Q8SCS5 (PHIKZ237) in Pseudomonas phage phiKZ

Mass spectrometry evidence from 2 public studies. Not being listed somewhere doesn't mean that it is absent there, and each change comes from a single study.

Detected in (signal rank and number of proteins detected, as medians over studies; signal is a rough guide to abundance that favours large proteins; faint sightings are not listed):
* cultured cells (Pseudomonas aeruginosa with Pseudomonas phage phiKZ) — no. 810 of 3000 (2 studies, 160 to 1500)

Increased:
* phiKZ infection (5 min) vs uninfected, without Juk [Pseudomonas aeruginosa cells grown in culture]: 3.8-fold (n=3)

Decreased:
* Juk-expressing vs Juk-lacking cells, both infected with phiKZ for 5 min [Pseudomonas aeruginosa cells grown in culture]: 3.5-fold (n=3)